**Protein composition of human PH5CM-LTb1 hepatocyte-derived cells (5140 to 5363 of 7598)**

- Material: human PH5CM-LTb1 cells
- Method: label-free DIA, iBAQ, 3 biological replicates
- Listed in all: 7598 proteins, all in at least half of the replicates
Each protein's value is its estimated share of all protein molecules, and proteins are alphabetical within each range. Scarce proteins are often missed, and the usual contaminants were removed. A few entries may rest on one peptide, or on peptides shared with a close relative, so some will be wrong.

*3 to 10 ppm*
{"Gene name": "ADAM17", "Accession": "P78536", "Protein": "Disintegrin and metalloproteinase domain-containing protein 17"}
{"Gene name": "ANAPC5", "Accession": "Q9UJX4", "Protein": "Anaphase-promoting complex subunit 5"}
{"Gene name": "ARL14EP", "Accession": "Q8N8R7", "Protein": "ARL14 effector protein"}
{"Gene name": "BCL9L", "Accession": "Q86UU0", "Protein": "B-cell CLL/lymphoma 9-like protein"}
{"Gene name": "CNOT6L", "Accession": "Q96LI5", "Protein": "CCR4-NOT transcription complex subunit 6-like"}
{"Gene name": "DOCK10", "Accession": "Q96BY6", "Protein": "Dedicator of cytokinesis protein 10"}
{"Gene name": "EOGT", "Accession": "Q5NDL2", "Protein": "EGF domain-specific O-linked N-acetylglucosamine transferase"}
{"Gene name": "EPB41L3", "Accession": "Q9Y2J2", "Protein": "Band 4.1-like protein 3"}
{"Gene name": "FAM111B", "Accession": "Q6SJ93", "Protein": "Serine protease FAM111B"}
{"Gene name": "FMNL3", "Accession": "Q8IVF7", "Protein": "Formin-like protein 3"}
{"Gene name": "FSD1", "Accession": "Q9BTV5", "Protein": "Fibronectin type III and SPRY domain-containing protein 1"}
{"Gene name": "FZD6", "Accession": "O60353", "Protein": "Frizzled-6"}
{"Gene name": "GABPB1", "Accession": "Q06547", "Protein": "GA-binding protein subunit beta-1"}
{"Gene name": "ITSN1", "Accession": "Q15811", "Protein": "Intersectin-1"}
{"Gene name": "LAMTOR3", "Accession": "Q9UHA4", "Protein": "Ragulator complex protein LAMTOR3"}
{"Gene name": "LDB1", "Accession": "Q86U70", "Protein": "LIM domain-binding protein 1"}
{"Gene name": "MCOLN1", "Accession": "Q9GZU1", "Protein": "Mucolipin-1"}
{"Gene name": "MIB1", "Accession": "Q86YT6", "Protein": "E3 ubiquitin-protein ligase MIB1"}
{"Gene name": "MINK1", "Accession": "Q8N4C8", "Protein": "Misshapen-like kinase 1"}
{"Gene name": "MMADHC", "Accession": "Q9H3L0", "Protein": "Cobalamin trafficking protein CblD"}
{"Gene name": "MRPL34", "Accession": "Q9BQ48", "Protein": "Large ribosomal subunit protein bL34m"}
{"Gene name": "MTMR12", "Accession": "Q9C0I1", "Protein": "Myotubularin-related protein 12"}
{"Gene name": "NAV1", "Accession": "Q8NEY1", "Protein": "Neuron navigator 1"}
{"Gene name": "OSCP1", "Accession": "Q8WVF1", "Protein": "Protein OSCP1"}
{"Gene name": "PI4KA", "Accession": "P42356", "Protein": "Phosphatidylinositol 4-kinase alpha"}
{"Gene name": "PPP2R5A", "Accession": "Q15172", "Protein": "Serine/threonine-protein phosphatase 2A 56 kDa regulatory subunit alpha isoform"}
{"Gene name": "PRKAA2", "Accession": "P54646", "Protein": "5'-AMP-activated protein kinase catalytic subunit alpha-2"}
{"Gene name": "PRR36", "Accession": "Q9H6K5", "Protein": "Proline-rich protein 36"}
{"Gene name": "PSRC1", "Accession": "Q6PGN9", "Protein": "Proline/serine-rich coiled-coil protein 1"}
{"Gene name": "RAD51", "Accession": "Q06609", "Protein": "DNA repair protein RAD51 homolog 1"}
{"Gene name": "RB1", "Accession": "P06400", "Protein": "Retinoblastoma-associated protein"}
{"Gene name": "SBNO1", "Accession": "A3KN83", "Protein": "Protein strawberry notch homolog 1"}
{"Gene name": "SERINC1", "Accession": "Q9NRX5", "Protein": "Serine incorporator 1"}
{"Gene name": "SLC1A4", "Accession": "P43007", "Protein": "Neutral amino acid transporter A"}
{"Gene name": "SMIM13", "Accession": "P0DJ93", "Protein": "Small integral membrane protein 13"}
{"Gene name": "SOS1", "Accession": "Q07889", "Protein": "Son of sevenless homolog 1"}
{"Gene name": "TAF9B", "Accession": "Q9HBM6", "Protein": "Transcription initiation factor TFIID subunit 9B"}
{"Gene name": "TIMP1", "Accession": "P01033", "Protein": "Metalloproteinase inhibitor 1"}
{"Gene name": "TMEM245", "Accession": "Q9H330", "Protein": "Transmembrane protein 245"}
{"Gene name": "ZFP36L2", "Accession": "P47974", "Protein": "mRNA decay activator protein ZFP36L2"}

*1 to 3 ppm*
{"Gene": "ACBD7", "Protein id": "Q8N6N7", "Name": "Acyl-CoA-binding domain-containing protein 7"}
{"Gene": "AKT1", "Protein id": "P31749", "Name": "RAC-alpha serine/threonine-protein kinase"}
{"Gene": "ALKBH6", "Protein id": "Q3KRA9", "Name": "Probable RNA/DNA demethylase ALKBH6"}
{"Gene": "ALKBH7", "Protein id": "Q9BT30", "Name": "Alpha-ketoglutarate-dependent dioxygenase alkB homolog 7, mitochondrial"}
{"Gene": "ALKBH8", "Protein id": "Q96BT7", "Name": "tRNA (carboxymethyluridine(34)-5-O)-methyltransferase ALKBH8"}
{"Gene": "ANKRD52", "Protein id": "Q8NB46", "Name": "Serine/threonine-protein phosphatase 6 regulatory ankyrin repeat subunit C"}
{"Gene": "ANO10", "Protein id": "Q9NW15", "Name": "Anoctamin-10"}
{"Gene": "AP3B2", "Protein id": "Q13367", "Name": "AP-3 complex subunit beta-2"}
{"Gene": "ARAP3", "Protein id": "Q8WWN8", "Name": "Arf-GAP with Rho-GAP domain, ANK repeat and PH domain-containing protein 3"}
{"Gene": "ASCC1", "Protein id": "Q8N9N2", "Name": "Activating signal cointegrator 1 complex subunit 1"}
{"Gene": "ATAT1", "Protein id": "Q5SQI0", "Name": "Alpha-tubulin N-acetyltransferase 1"}
{"Gene": "ATF6", "Protein id": "P18850", "Name": "Cyclic AMP-dependent transcription factor ATF-6 alpha"}
{"Gene": "ATF7", "Protein id": "P17544", "Name": "Cyclic AMP-dependent transcription factor ATF-7"}
{"Gene": "B4GALT7", "Protein id": "Q9UBV7", "Name": "Beta-1,4-galactosyltransferase 7"}
{"Gene": "BBX", "Protein id": "Q8WY36", "Name": "HMG box transcription factor BBX"}
{"Gene": "BRD7", "Protein id": "Q9NPI1", "Name": "Bromodomain-containing protein 7"}
{"Gene": "BSDC1", "Protein id": "Q9NW68", "Name": "BSD domain-containing protein 1"}
{"Gene": "C19orf47", "Protein id": "Q8N9M1", "Name": "Uncharacterized protein C19orf47"}
{"Gene": "C1orf122", "Protein id": "Q6ZSJ8", "Name": "Uncharacterized protein C1orf122"}
{"Gene": "CAMK1D", "Protein id": "Q8IU85", "Name": "Calcium/calmodulin-dependent protein kinase type 1D"}
{"Gene": "CAMK2B", "Protein id": "Q13554", "Name": "Calcium/calmodulin-dependent protein kinase type II subunit beta"}
{"Gene": "CAPN7", "Protein id": "Q9Y6W3", "Name": "Calpain-7"}
{"Gene": "CARD19", "Protein id": "Q96LW7", "Name": "Caspase recruitment domain-containing protein 19"}
{"Gene": "CARMIL1", "Protein id": "Q5VZK9", "Name": "F-actin-uncapping protein LRRC16A"}
{"Gene": "CASC3", "Protein id": "O15234", "Name": "Protein CASC3"}
{"Gene": "CASP2", "Protein id": "P42575", "Name": "Caspase-2"}
{"Gene": "CDC42BPA", "Protein id": "Q5VT25", "Name": "Serine/threonine-protein kinase MRCK alpha"}
{"Gene": "CDK5RAP2", "Protein id": "Q96SN8", "Name": "CDK5 regulatory subunit-associated protein 2"}
{"Gene": "CENATAC", "Protein id": "Q86UT8", "Name": "Centrosomal AT-AC splicing factor"}
{"Gene": "CENPQ", "Protein id": "Q7L2Z9", "Name": "Centromere protein Q"}
{"Gene": "CENPT", "Protein id": "Q96BT3", "Name": "Centromere protein T"}
{"Gene": "CEP170B", "Protein id": "Q9Y4F5", "Name": "Centrosomal protein of 170 kDa protein B"}
{"Gene": "CIR1", "Protein id": "Q86X95", "Name": "Corepressor interacting with RBPJ 1"}
{"Gene": "CLIP2", "Protein id": "Q9UDT6", "Name": "CAP-Gly domain-containing linker protein 2"}
{"Gene": "COMMD4", "Protein id": "Q9H0A8", "Name": "COMM domain-containing protein 4"}
{"Gene": "COQ10B", "Protein id": "Q9H8M1", "Name": "Coenzyme Q-binding protein COQ10 homolog B, mitochondrial"}
{"Gene": "CRTC2", "Protein id": "Q53ET0", "Name": "CREB-regulated transcription coactivator 2"}
{"Gene": "CTU1", "Protein id": "Q7Z7A3", "Name": "Cytoplasmic tRNA 2-thiolation protein 1"}
{"Gene": "CYTH1", "Protein id": "Q15438", "Name": "Cytohesin-1"}
{"Gene": "DPY19L1", "Protein id": "Q2PZI1", "Name": "Protein C-mannosyl-transferase DPY19L1"}
{"Gene": "EDRF1", "Protein id": "Q3B7T1", "Name": "Erythroid differentiation-related factor 1"}
{"Gene": "EHMT1", "Protein id": "Q9H9B1", "Name": "Histone-lysine N-methyltransferase EHMT1"}
{"Gene": "EHMT2", "Protein id": "Q96KQ7", "Name": "Histone-lysine N-methyltransferase EHMT2"}
{"Gene": "EML1", "Protein id": "O00423", "Name": "Echinoderm microtubule-associated protein-like 1"}
{"Gene": "EML2", "Protein id": "O95834", "Name": "Echinoderm microtubule-associated protein-like 2"}
{"Gene": "ENO3", "Protein id": "P13929", "Name": "Beta-enolase"}
{"Gene": "ENPP4", "Protein id": "Q9Y6X5", "Name": "Bis(5'-adenosyl)-triphosphatase ENPP4"}
{"Gene": "EPHB2", "Protein id": "P29323", "Name": "Ephrin type-B receptor 2"}
{"Gene": "ERMP1", "Protein id": "Q7Z2K6", "Name": "Endoplasmic reticulum metallopeptidase 1"}
{"Gene": "EXOG", "Protein id": "Q9Y2C4", "Name": "Nuclease EXOG, mitochondrial"}
{"Gene": "EXT2", "Protein id": "Q93063", "Name": "Exostosin-2"}
{"Gene": "GAN", "Protein id": "Q9H2C0", "Name": "Gigaxonin"}
{"Gene": "GTF2H4", "Protein id": "Q92759", "Name": "General transcription factor IIH subunit 4"}
{"Gene": "HAUS1", "Protein id": "Q96CS2", "Name": "HAUS augmin-like complex subunit 1"}
{"Gene": "HELZ2", "Protein id": "Q9BYK8", "Name": "3'-5' exoribonuclease HELZ2"}
{"Gene": "HLCS", "Protein id": "P50747", "Name": "Biotin--protein ligase"}
{"Gene": "HNRNPCL1", "Protein id": "O60812", "Name": "Heterogeneous nuclear ribonucleoprotein C-like 1"}
{"Gene": "HPDL", "Protein id": "Q96IR7", "Name": "4-hydroxyphenylpyruvate dioxygenase-like protein"}
{"Gene": "HTT", "Protein id": "P42858", "Name": "Huntingtin"}
{"Gene": "IFIT5", "Protein id": "Q13325", "Name": "Interferon-induced protein with tetratricopeptide repeats 5"}
{"Gene": "IKBKB", "Protein id": "O14920", "Name": "Inhibitor of nuclear factor kappa-B kinase subunit beta"}
{"Gene": "IREB2", "Protein id": "P48200", "Name": "Iron-responsive element-binding protein 2"}
{"Gene": "IRF2BP1", "Protein id": "Q8IU81", "Name": "Interferon regulatory factor 2-binding protein 1"}
{"Gene": "JADE1", "Protein id": "Q6IE81", "Name": "Protein Jade-1"}
{"Gene": "KATNAL1", "Protein id": "Q9BW62", "Name": "Katanin p60 ATPase-containing subunit A-like 1"}
{"Gene": "KCTD9", "Protein id": "Q7L273", "Name": "BTB/POZ domain-containing protein KCTD9"}
{"Gene": "KLF5", "Protein id": "Q13887", "Name": "Krueppel-like factor 5"}
{"Gene": "KNTC1", "Protein id": "P50748", "Name": "Kinetochore-associated protein 1"}
{"Gene": "LIG4", "Protein id": "P49917", "Name": "DNA ligase 4"}
{"Gene": "LOX", "Protein id": "P28300", "Name": "Protein-lysine 6-oxidase"}
{"Gene": "LRG1", "Protein id": "P02750", "Name": "Leucine-rich alpha-2-glycoprotein"}
{"Gene": "LRRK1", "Protein id": "Q38SD2", "Name": "Leucine-rich repeat serine/threonine-protein kinase 1"}
{"Gene": "LY6K", "Protein id": "Q17RY6", "Name": "Lymphocyte antigen 6K"}
{"Gene": "LYZ", "Protein id": "P61626", "Name": "Lysozyme C"}
{"Gene": "MAPK8", "Protein id": "P45983", "Name": "Mitogen-activated protein kinase 8"}
{"Gene": "MBLAC2", "Protein id": "Q68D91", "Name": "Acyl-coenzyme A thioesterase MBLAC2"}
{"Gene": "MCEE", "Protein id": "Q96PE7", "Name": "Methylmalonyl-CoA epimerase, mitochondrial"}
{"Gene": "MCRIP2", "Protein id": "Q9BUT9", "Name": "MAPK regulated corepressor interacting protein 2"}
{"Gene": "MED21", "Protein id": "Q13503", "Name": "Mediator of RNA polymerase II transcription subunit 21"}
{"Gene": "MEN1", "Protein id": "O00255", "Name": "Menin"}
{"Gene": "METTL9", "Protein id": "Q9H1A3", "Name": "Protein-L-histidine N-pros-methyltransferase"}
{"Gene": "MFSD10", "Protein id": "Q14728", "Name": "Major facilitator superfamily domain-containing protein 10"}
{"Gene": "MICAL1", "Protein id": "Q8TDZ2", "Name": "[F-actin]-monooxygenase MICAL1"}
{"Gene": "MICAL2", "Protein id": "O94851", "Name": "[F-actin]-monooxygenase MICAL2"}
{"Gene": "MLST8", "Protein id": "Q9BVC4", "Name": "Target of rapamycin complex subunit LST8"}
{"Gene": "MON1B", "Protein id": "Q7L1V2", "Name": "Vacuolar fusion protein MON1 homolog B"}
{"Gene": "MPI", "Protein id": "P34949", "Name": "Mannose-6-phosphate isomerase"}
{"Gene": "MTM1", "Protein id": "Q13496", "Name": "Myotubularin"}
{"Gene": "MTO1", "Protein id": "Q9Y2Z2", "Name": "5-taurinomethyluridine-[tRNA] synthase subunit MTO1, mitochondrial"}
{"Gene": "NAA38", "Protein id": "Q9BRA0", "Name": "N-alpha-acetyltransferase 38, NatC auxiliary subunit"}
{"Gene": "NF1", "Protein id": "P21359", "Name": "Neurofibromin"}
{"Gene": "NFIC", "Protein id": "P08651", "Name": "Nuclear factor 1 C-type"}
{"Gene": "NLRP2", "Protein id": "Q9NX02", "Name": "NACHT, LRR and PYD domains-containing protein 2"}
{"Gene": "NOL8", "Protein id": "Q76FK4", "Name": "Nucleolar protein 8"}
{"Gene": "NRP1", "Protein id": "O14786", "Name": "Neuropilin-1"}
{"Gene": "OPLAH", "Protein id": "O14841", "Name": "5-oxoprolinase"}
{"Gene": "ORC3", "Protein id": "Q9UBD5", "Name": "Origin recognition complex subunit 3"}
{"Gene": "PAGR1", "Protein id": "Q9BTK6", "Name": "PAXIP1-associated glutamate-rich protein 1"}
{"Gene": "PDCD2", "Protein id": "Q16342", "Name": "Programmed cell death protein 2"}
{"Gene": "PDK1", "Protein id": "Q15118", "Name": "[Pyruvate dehydrogenase (acetyl-transferring)] kinase isozyme 1, mitochondrial"}
{"Gene": "PDSS1", "Protein id": "Q5T2R2", "Name": "All trans-polyprenyl-diphosphate synthase PDSS1"}
{"Gene": "PEX6", "Protein id": "Q13608", "Name": "Peroxisomal ATPase PEX6"}
{"Gene": "PHC2", "Protein id": "Q8IXK0", "Name": "Polyhomeotic-like protein 2"}
{"Gene": "PIAS4", "Protein id": "Q8N2W9", "Name": "E3 SUMO-protein ligase PIAS4"}
{"Gene": "PIK3R1", "Protein id": "P27986", "Name": "Phosphatidylinositol 3-kinase regulatory subunit alpha"}
{"Gene": "PIP4K2B", "Protein id": "P78356", "Name": "Phosphatidylinositol 5-phosphate 4-kinase type-2 beta"}
{"Gene": "PIP4P1", "Protein id": "Q86T03", "Name": "Type 1 phosphatidylinositol 4,5-bisphosphate 4-phosphatase"}
{"Gene": "PMS1", "Protein id": "P54277", "Name": "PMS1 protein homolog 1"}
{"Gene": "PNISR", "Protein id": "Q8TF01", "Name": "Arginine/serine-rich protein PNISR"}
{"Gene": "POLE", "Protein id": "Q07864", "Name": "DNA polymerase epsilon catalytic subunit A"}
{"Gene": "POLR2J", "Protein id": "P52435", "Name": "DNA-directed RNA polymerase II subunit RPB11-a"}
{"Gene": "POTEJ", "Protein id": "P0CG39", "Name": "POTE ankyrin domain family member J"}
{"Gene": "PPBP", "Protein id": "P02775", "Name": "Platelet basic protein"}
{"Gene": "PPFIBP2", "Protein id": "Q8ND30", "Name": "Liprin-beta-2"}
{"Gene": "PTP4A2", "Protein id": "Q12974", "Name": "Protein tyrosine phosphatase type IVA 2"}
{"Gene": "PTPN6", "Protein id": "P29350", "Name": "Tyrosine-protein phosphatase non-receptor type 6"}
{"Gene": "PTPRA", "Protein id": "P18433", "Name": "Receptor-type tyrosine-protein phosphatase alpha"}
{"Gene": "QPCTL", "Protein id": "Q9NXS2", "Name": "Glutaminyl-peptide cyclotransferase-like protein"}
{"Gene": "RAB28", "Protein id": "P51157", "Name": "Ras-related protein Rab-28"}
{"Gene": "RAB31", "Protein id": "Q13636", "Name": "Ras-related protein Rab-31"}
{"Gene": "RDH10", "Protein id": "Q8IZV5", "Name": "Retinol dehydrogenase 10"}
{"Gene": "RECQL4", "Protein id": "O94761", "Name": "ATP-dependent DNA helicase Q4"}
{"Gene": "RICTOR", "Protein id": "Q6R327", "Name": "Rapamycin-insensitive companion of mTOR"}
{"Gene": "RND3", "Protein id": "P61587", "Name": "Rho-related GTP-binding protein RhoE"}
{"Gene": "RPAIN", "Protein id": "Q86UA6", "Name": "RPA-interacting protein"}
{"Gene": "RUFY2", "Protein id": "Q8WXA3", "Name": "RUN and FYVE domain-containing protein 2"}
{"Gene": "RYBP", "Protein id": "Q8N488", "Name": "RING1 and YY1-binding protein"}
{"Gene": "S100A3", "Protein id": "P33764", "Name": "Protein S100-A3"}
{"Gene": "SAV1", "Protein id": "Q9H4B6", "Name": "Protein salvador homolog 1"}
{"Gene": "SCAF1", "Protein id": "Q9H7N4", "Name": "Splicing factor, arginine/serine-rich 19"}
{"Gene": "SDHD", "Protein id": "O14521", "Name": "Succinate dehydrogenase [ubiquinone] cytochrome b small subunit, mitochondrial"}
{"Gene": "SELENOT", "Protein id": "P62341", "Name": "Thioredoxin reductase-like selenoprotein T"}
{"Gene": "SETD1A", "Protein id": "O15047", "Name": "Histone-lysine N-methyltransferase SETD1A"}
{"Gene": "SFT2D2", "Protein id": "O95562", "Name": "Vesicle transport protein SFT2B"}
{"Gene": "SKA1", "Protein id": "Q96BD8", "Name": "SKA complex subunit 1"}
{"Gene": "SLC12A7", "Protein id": "Q9Y666", "Name": "Solute carrier family 12 member 7"}
{"Gene": "SLC5A6", "Protein id": "Q9Y289", "Name": "Sodium-dependent multivitamin transporter"}
{"Gene": "SLMAP", "Protein id": "Q14BN4", "Name": "Sarcolemmal membrane-associated protein"}
{"Gene": "SMARCAL1", "Protein id": "Q9NZC9", "Name": "SWI/SNF-related matrix-associated actin-dependent regulator of chromatin subfamily A-like protein 1"}
{"Gene": "SMG5", "Protein id": "Q9UPR3", "Name": "Nonsense-mediated mRNA decay factor SMG5"}
{"Gene": "SMIM26", "Protein id": "A0A096LP01", "Name": "Small integral membrane protein 26"}
{"Gene": "SNX33", "Protein id": "Q8WV41", "Name": "Sorting nexin-33"}
{"Gene": "SNX7", "Protein id": "Q9UNH6", "Name": "Sorting nexin-7"}
{"Gene": "SOAT1", "Protein id": "P35610", "Name": "Sterol O-acyltransferase 1"}
{"Gene": "SRCAP", "Protein id": "Q6ZRS2", "Name": "Helicase SRCAP"}
{"Gene": "STAT2", "Protein id": "P52630", "Name": "Signal transducer and activator of transcription 2"}
{"Gene": "STBD1", "Protein id": "O95210", "Name": "Starch-binding domain-containing protein 1"}
{"Gene": "SUDS3", "Protein id": "Q9H7L9", "Name": "Sin3 histone deacetylase corepressor complex component SDS3"}
{"Gene": "SUN2", "Protein id": "Q9UH99", "Name": "SUN domain-containing protein 2"}
{"Gene": "SYS1", "Protein id": "Q8N2H4", "Name": "Protein SYS1 homolog"}
{"Gene": "TAF15", "Protein id": "Q92804", "Name": "TATA-binding protein-associated factor 2N"}
{"Gene": "TAF5", "Protein id": "Q15542", "Name": "Transcription initiation factor TFIID subunit 5"}
{"Gene": "TAOK2", "Protein id": "Q9UL54", "Name": "Serine/threonine-protein kinase TAO2"}
{"Gene": "TAOK3", "Protein id": "Q9H2K8", "Name": "Serine/threonine-protein kinase TAO3"}
{"Gene": "TCIRG1", "Protein id": "Q13488", "Name": "V-type proton ATPase 116 kDa subunit a 3"}
{"Gene": "TDP1", "Protein id": "Q9NUW8", "Name": "Tyrosyl-DNA phosphodiesterase 1"}
{"Gene": "TEX2", "Protein id": "Q8IWB9", "Name": "Testis-expressed protein 2"}
{"Gene": "TGS1", "Protein id": "Q96RS0", "Name": "Trimethylguanosine synthase"}
{"Gene": "THBS4", "Protein id": "P35443", "Name": "Thrombospondin-4"}
{"Gene": "TMEM9", "Protein id": "Q9P0T7", "Name": "Proton-transporting V-type ATPase complex assembly regulator TMEM9"}
{"Gene": "TRAPPC12", "Protein id": "Q8WVT3", "Name": "Trafficking protein particle complex subunit 12"}
{"Gene": "TRIM14", "Protein id": "Q14142", "Name": "Tripartite motif-containing protein 14"}
{"Gene": "TRIM27", "Protein id": "P14373", "Name": "Zinc finger protein RFP"}
{"Gene": "TRIM3", "Protein id": "O75382", "Name": "Tripartite motif-containing protein 3"}
{"Gene": "TRIM5", "Protein id": "Q9C035", "Name": "Tripartite motif-containing protein 5"}
{"Gene": "TSPAN15", "Protein id": "O95858", "Name": "Tetraspanin-15"}
{"Gene": "TSPAN6", "Protein id": "O43657", "Name": "Tetraspanin-6"}
{"Gene": "TSSK4", "Protein id": "Q6SA08", "Name": "Testis-specific serine/threonine-protein kinase 4"}
{"Gene": "TTC13", "Protein id": "Q8NBP0", "Name": "Tetratricopeptide repeat protein 13"}
{"Gene": "TTC19", "Protein id": "Q6DKK2", "Name": "Tetratricopeptide repeat protein 19, mitochondrial"}
{"Gene": "TTK", "Protein id": "P33981", "Name": "Dual specificity protein kinase TTK"}
{"Gene": "TUT1", "Protein id": "Q9H6E5", "Name": "Speckle targeted PIP5K1A-regulated poly(A) polymerase"}
{"Gene": "TXNL4B", "Protein id": "Q9NX01", "Name": "Thioredoxin-like protein 4B"}
{"Gene": "UNC13D", "Protein id": "Q70J99", "Name": "Protein unc-13 homolog D"}
{"Gene": "UPRT", "Protein id": "Q96BW1", "Name": "Uracil phosphoribosyltransferase homolog"}
{"Gene": "URB1", "Protein id": "O60287", "Name": "Nucleolar pre-ribosomal-associated protein 1"}
{"Gene": "VIPAS39", "Protein id": "Q9H9C1", "Name": "Spermatogenesis-defective protein 39 homolog"}
{"Gene": "WDR11", "Protein id": "Q9BZH6", "Name": "WD repeat-containing protein 11"}
{"Gene": "WDR45", "Protein id": "Q9Y484", "Name": "WD repeat domain phosphoinositide-interacting protein 4"}
{"Gene": "WDR54", "Protein id": "Q9H977", "Name": "WD repeat-containing protein 54"}
{"Gene": "WWTR1", "Protein id": "Q9GZV5", "Name": "WW domain-containing transcription regulator protein 1"}
{"Gene": "ZFHX4", "Protein id": "Q86UP3", "Name": "Zinc finger homeobox protein 4"}
{"Gene": "ZMIZ2", "Protein id": "Q8NF64", "Name": "Zinc finger MIZ domain-containing protein 2"}
{"Gene": "ZNF512B", "Protein id": "Q96KM6", "Name": "Zinc finger protein 512B"}